== TCDM_04619, BAR domain-containing protein, Trypanosoma cruzi [V5BKK3] ==

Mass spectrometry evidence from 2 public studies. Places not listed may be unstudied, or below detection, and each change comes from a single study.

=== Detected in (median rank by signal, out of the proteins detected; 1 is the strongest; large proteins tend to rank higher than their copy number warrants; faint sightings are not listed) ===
cultured cells (Trypanosoma cruzi with Rattus norvegicus)  #510 of 3100 (1 study)
cultured cells  #1200 of 3400 (2 studies, 980 to 1300)

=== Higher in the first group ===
amastigotes vs epimastigotes — Trypanosoma cruzi Sylvio X10 amastigotes purified from infected H9-C2 cardiomyocyte cultures vs Trypanosoma cruzi Sylvio X10 epimastigotes from axenic culture — 1.9-fold (n=4)